Bacillus subtilis etfB (Electron transfer flavoprotein subunit beta)

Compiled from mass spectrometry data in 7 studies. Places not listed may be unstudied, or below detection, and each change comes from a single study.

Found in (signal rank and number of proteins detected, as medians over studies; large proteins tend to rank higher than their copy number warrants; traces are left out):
- spores and germinating cells | rank 350 of 1500 (1 study)
- cultured cells | rank 770 of 1700 (5 studies, 110 to 1100)
- pellicle biofilm | rank 1100 of 2500 (1 study)

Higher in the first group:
- 3% ethanol (60 min) vs untreated [Bacillus subtilis PY79 wild-type cells]: 1.8-fold (n=3)
- 30 min at 54 °C vs before heat shock, ymcA deletion [Bacillus subtilis cultures grown in LB medium at 37 °C]: 1.9-fold (n=3)
- 60 min at 54 °C vs before heat shock, ymcA deletion [Bacillus subtilis cultures grown in LB medium at 37 °C]: 1.8-fold (n=3)
- transition phase vs late exponential phase, wild type [Bacillus subtilis 168 cells grown in LB]: quantified only in WT transition (n=4)
- 20 h vs 8 h of biofilm growth [pellicle biofilm of Bacillus subtilis NCIB 3610]: 1.5-fold (n=3)
- 32 h vs 8 h of biofilm growth [pellicle biofilm of Bacillus subtilis NCIB 3610]: 3.2-fold (n=3)